## SPCC16A11.15c, Uncharacterized protein C16A11.15c in Schizosaccharomyces pombe [Q9USM2]

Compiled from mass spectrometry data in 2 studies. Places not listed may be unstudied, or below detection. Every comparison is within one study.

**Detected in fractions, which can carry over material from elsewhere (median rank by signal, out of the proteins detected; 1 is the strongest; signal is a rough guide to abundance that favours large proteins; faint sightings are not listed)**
- cultured cells, culture medium — no. 300 of 2800 (1 study)

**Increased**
- Schizosaccharomyces pombe whole-cell lysates | phosphate-free medium for 4 h vs before starvation | 2.2×
- Schizosaccharomyces pombe whole-cell lysates | phosphate-free medium for 8 h vs before starvation | 5.1×
- Schizosaccharomyces pombe whole-cell lysates | phosphate-free medium for 12 h vs before starvation | 5.7×
- Schizosaccharomyces pombe whole-cell lysates | phosphate-free medium for 24 h vs before starvation | 8.2×